Vibrio cholerae maeA – NAD-dependent malic enzyme [Q9KSR8]

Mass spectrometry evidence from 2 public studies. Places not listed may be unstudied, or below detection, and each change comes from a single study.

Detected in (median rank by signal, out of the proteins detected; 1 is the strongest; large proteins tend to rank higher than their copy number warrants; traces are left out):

  cultured cells  no. 220 of 2200 (1 study)

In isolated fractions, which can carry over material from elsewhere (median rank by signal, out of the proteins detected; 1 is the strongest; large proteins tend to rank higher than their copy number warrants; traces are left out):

  cultured cells, membranes  no. 81 of 1700 (1 study)

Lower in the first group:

  Vibrio cholerae cells; rpoN knockout vs wild type: 1.3× (n=4)